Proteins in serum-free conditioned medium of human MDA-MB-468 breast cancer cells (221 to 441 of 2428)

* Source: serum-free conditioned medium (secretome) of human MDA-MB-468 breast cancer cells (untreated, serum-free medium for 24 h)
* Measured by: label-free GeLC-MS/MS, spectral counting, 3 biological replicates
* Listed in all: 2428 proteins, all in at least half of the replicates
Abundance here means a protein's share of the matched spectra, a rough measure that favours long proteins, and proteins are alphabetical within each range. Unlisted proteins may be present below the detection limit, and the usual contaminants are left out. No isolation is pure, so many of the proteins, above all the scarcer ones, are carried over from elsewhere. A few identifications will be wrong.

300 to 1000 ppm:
AARS1: known location: cytoplasm and nucleus; ACAT2: known location: cytoplasm and cytosol; ACO1: known location: cytoplasm and cytosol; ACTR2: known location: cytoplasm and cytoskeleton; ACTR3: known location: cytoplasm and cytoskeleton; ADSS2: known location: cytoplasm and mitochondrion; AHNAK: known location: nucleus; AK2: known location: mitochondrion; AKR1B1: known location: cytoplasm; AKR1B10: known location: lysosome and secreted; ALDH1A1: known location: cytoplasm and cytosol; ALDH1A3: known location: cytoplasm; ANXA3; ANXA8L1; APEH: known location: cytoplasm; APEX1: known location: nucleus and nucleolus; API5: known location: nucleus and cytoplasm; ARHGDIA: known location: cytoplasm; ARPC1B: known location: cytoplasm and cytoskeleton; ARPC2: known location: cytoplasm and cytoskeleton; ASS1: known location: cytoplasm and cytosol; ATIC: known location: cytoplasm and cytosol.
ATP6V1A: known location: cytoplasm and cytosol; B2M: known location: secreted and cell surface; BCAM: known location: cell membrane; BMP1/TLL2: known location: Golgi and secreted; BZW2: known location: cytoplasm; CACYBP: known location: nucleus and cytoplasm; CAD: known location: cytoplasm and nucleus; CADM4: known location: membrane; CALM3/CALM2/CALM1/…: known location: cytoplasm and cytoskeleton; CALR: known location: endoplasmic reticulum and cytoplasm; CANT1: known location: endoplasmic reticulum and Golgi; CAPN1: known location: cytoplasm and cell membrane; CAPZB: known location: cytoplasm and cytoskeleton; CARS1: known location: cytoplasm; CAST; CAT: known location: peroxisome; CBR1: known location: cytoplasm; CCT2: known location: cytoplasm; CCT4: known location: cytoplasm and melanosome; CCT6A: known location: cytoplasm; CCT7: known location: cytoplasm; CD14: known location: cell membrane and secreted.
CD59: known location: cell membrane and secreted; CD82: known location: cell membrane and cytoplasmic vesicle; CD9: known location: cell membrane and membrane; CDC37: known location: cytoplasm; CDH1: known location: cell junction and adherens junction; CKMT1A/CKMT2: known location: mitochondrion; CLSTN3: known location: postsynaptic cell membrane and endoplasmic reticulum; COPA: known location: cytoplasm and Golgi; COPB1: known location: cytoplasm and Golgi; COPB2: known location: cytoplasm and cytosol; CORO1B: known location: cytoplasm and cytoskeleton; CRABP2: known location: cytoplasm and endoplasmic reticulum; CSE1L: known location: cytoplasm and nucleus; CTPS1: known location: cytoplasm and cytosol; CTSB: known location: lysosome and melanosome; CYCS: known location: mitochondrion; DARS1: known location: cytoplasm and cytosol; DDT/DDTL: known location: cytoplasm; DDX1: known location: nucleus and cytoplasm; DDX17: known location: nucleus and nucleolus; DDX39B: known location: nucleus and cytoplasm; DHX15: known location: nucleus and nucleolus.
DNASE2: known location: lysosome; DNMT1: known location: nucleus; DSC2: known location: cell membrane and cell junction; DSTN; EFTUD2: known location: nucleus; EIF3C/EIF3CL: known location: cytoplasm; EIF3I: known location: cytoplasm; EIF3L: known location: cytoplasm; EIF5A/EIF5AL1: known location: cytoplasm and nucleus; EIF5B: known location: cytoplasm; EPCAM: known location: lateral cell membrane and cell junction; EPHB3: known location: cell membrane and cell projection; ERAP1: known location: endoplasmic reticulum; FAT1: known location: cell membrane and nucleus; FH: known location: mitochondrion and cytoplasm; FKBP4: known location: cytoplasm and cytosol; FUBP1: known location: nucleus; G3BP1: known location: cytoplasm and cytosol; GART; GDI1: known location: cytoplasm and Golgi; GFPT1; GGCT.
GGH: known location: secreted and extracellular space; GM2A: known location: lysosome; GMPS: known location: cytoplasm and cytosol; GOT2: known location: mitochondrion and cell membrane; GPC1: known location: cell membrane and endosome; GPC4: known location: cell membrane and secreted; GSR: known location: mitochondrion and cytoplasm; GSS; H1-2: known location: nucleus and chromosome; H2AC14/H2AC12/H2AC18/…: known location: nucleus and chromosome; H2BC21/H2BC3/H2BC17/…: known location: nucleus and chromosome; H3C1/H3C15/H3-3A/…: known location: nucleus and chromosome; HDGF: known location: nucleus and cytoplasm; HEXA: known location: lysosome; HK1: known location: mitochondrion and cytoplasm; HLA-A: known location: cell membrane and endoplasmic reticulum; HNRNPAB: known location: nucleus and cytoplasm; HNRNPC: known location: nucleus; HNRNPD: known location: nucleus and cytoplasm; HNRNPH1: known location: nucleus and nucleoplasm; HNRNPL: known location: nucleus and nucleoplasm; HNRNPU: known location: nucleus and chromosome.
HNRNPUL2: known location: nucleus; HSP90B1: known location: endoplasmic reticulum and sarcoplasmic reticulum lumen; HSPB1: known location: cytoplasm and nucleus; HSPD1: known location: mitochondrion; HYOU1/TEX15: known location: endoplasmic reticulum; IGFBP2: known location: secreted; IGFBP3: known location: secreted and nucleus; IGFBP4: known location: secreted; IGSF8: known location: cell membrane; IPO7: known location: cytoplasm and nucleus; JUP: known location: cell junction and adherens junction; KIF5B: known location: cytoplasm and cytoskeleton; KYNU: known location: cytoplasm and cytosol; LAMC2: known location: secreted and extracellular space; LDLR: known location: cell membrane and membrane; LRG1: known location: secreted; LTA4H: known location: cytoplasm; LTBP3: known location: secreted and extracellular space; MACROH2A1: known location: nucleus and chromosome; MAN1A1: known location: Golgi; MAT2A/MAT1A; MDH2: known location: mitochondrion.
MDK: known location: secreted; MET: known location: membrane and secreted; MFGE8: known location: membrane and secreted; MIF: known location: secreted and cytoplasm; MMP7/MMP2: known location: secreted and extracellular space; MYL6; NARS1: known location: cytoplasm; NECTIN1: known location: cell membrane and cell junction; NHERF1: known location: cytoplasm and apical cell membrane; NPC2: known location: secreted and endoplasmic reticulum; NRP1: known location: secreted and mitochondrion; NUDC: known location: cytoplasm and cytoskeleton; OLA1: known location: cytoplasm and nucleus; OTUB1: known location: cytoplasm; PAFAH1B1: known location: cytoplasm and cytoskeleton; PCBP1: known location: nucleus and cytoplasm; PCDH1: known location: cell junction and cell membrane; PEPD; PGLS: known location: cytoplasm; PGM2: known location: cytoplasm and cytosol; PHGDH; PI3: known location: secreted.
PLOD1: known location: rough endoplasmic reticulum membrane; PLOD3: known location: rough endoplasmic reticulum and endoplasmic reticulum; PPP2R1A: known location: cytoplasm and nucleus; PRDX2: known location: cytoplasm; PREP: known location: cytoplasm; PRKCSH: known location: endoplasmic reticulum; PROM1: known location: apical cell membrane and cell projection; PRPF19: known location: nucleus and nucleoplasm; PSAP: known location: lysosome and secreted; PSMA1: known location: cytoplasm and nucleus; PSMA3: known location: cytoplasm and nucleus; PSMA4: known location: cytoplasm and nucleus; PSMA5: known location: cytoplasm and nucleus; PSMA7/PSMA8: known location: cytoplasm and nucleus; PSMB1: known location: cytoplasm and nucleus; PSMB5: known location: cytoplasm and nucleus; PSMC2: known location: cytoplasm; PSMD1; PSMD11: known location: nucleus and cytoplasm; PSMD3; PSPH: known location: cytoplasm and cytosol; PTMA: known location: nucleus.
PYGB; QARS1: known location: cytoplasm and cytosol; RAN: known location: nucleus and cytoplasm; RBBP7: known location: nucleus; RCC2: known location: nucleus and nucleolus; RNH1: known location: cytoplasm and nucleus; RPLP0/RPLP0P6: known location: nucleus and cytoplasm; RPSA: known location: cell membrane and cytoplasm; RRBP1: known location: endoplasmic reticulum; RUVBL1: known location: nucleus and nucleoplasm; RUVBL2: known location: nucleus and nucleoplasm; S100A8: known location: secreted and cytoplasm; SARS1: known location: cytoplasm and nucleus; SDCBP: known location: cell junction and focal adhesion; SELENBP1: known location: nucleus and cytoplasm; SEMA3E: known location: secreted; SEMA3F: known location: secreted; SEPTIN7/SEPTIN14: known location: cytoplasm and chromosome; SEPTIN9: known location: cytoplasm and cytoskeleton; SF3A1: known location: nucleus; SF3B1: known location: nucleus; SFPQ: known location: nucleus and cytoplasm.
SFRP1: known location: secreted; SLPI: known location: secreted; SNRNP200: known location: nucleus; SORL1: known location: Golgi and endosome membrane; SSB: known location: nucleus; STC1: known location: secreted; STC2: known location: secreted; SUPT16H: known location: nucleus and chromosome; TACSTD2: known location: membrane; TAGLN2/TAGLN3; TCP1: known location: cytoplasm and cytosol; TGFBI: known location: secreted and extracellular space; TPM1: known location: cytoplasm and cytoskeleton; TPM4/CCDC57: known location: cytoplasm and cytoskeleton; TXNRD1: known location: cytoplasm and nucleus; UGP2: known location: cytoplasm; VARS1; VPS35: known location: cytoplasm and membrane; XPO1: known location: cytoplasm and nucleus; XRCC5: known location: nucleus and nucleolus; XRCC6: known location: nucleus and chromosome; YARS1: known location: cytoplasm and nucleus.
YWHAH.